tcdA, Toxin A in Clostridioides difficile

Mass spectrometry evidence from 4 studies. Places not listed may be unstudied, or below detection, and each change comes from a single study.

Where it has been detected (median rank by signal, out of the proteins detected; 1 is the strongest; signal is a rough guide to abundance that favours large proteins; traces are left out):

cultured cells (Clostridioides difficile with Agathobacter rectalis): #810 of 1700 (1 study)
cultured cells: #1100 of 1700 (2 studies, 1000 to 1200)

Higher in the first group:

co-culture with Agathobacter rectalis vs mono-culture [Clostridioides difficile 630 grown anaerobically in mGAM medium]: 2-fold (n=4)
spores vs vegetative cells [spores of Clostridioides difficile 630 vs vegetative cells of Clostridioides difficile 630 grown in culture]: 20-fold (n=3)

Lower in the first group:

co-culture with Bifidobacterium longum (separated by transwell membrane, 10 h) vs monoculture [Clostridioides difficile ATCC 9689 cells grown in RCM medium in a transwell bottom chamber]: 4.8-fold (n=4)